Tb927.11.8030 – hypothetical protein, conserved in Trypanosoma brucei [Tb927.11.8030:mRNA-p1]

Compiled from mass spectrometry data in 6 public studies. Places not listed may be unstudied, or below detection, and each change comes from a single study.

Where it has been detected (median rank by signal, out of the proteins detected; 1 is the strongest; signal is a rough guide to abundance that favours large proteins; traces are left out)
bloodstream form — rank 1500 of 3900 (1 study)
cultured cells — rank 1600 of 3700 (4 studies, 1200 to 1800)

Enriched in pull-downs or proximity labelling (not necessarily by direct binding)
TbVPS23 pull-down vs untagged control pull-down, in anti-GFP pull-downs from cryomilled Trypanosoma brucei cells: 4.6× (n=2)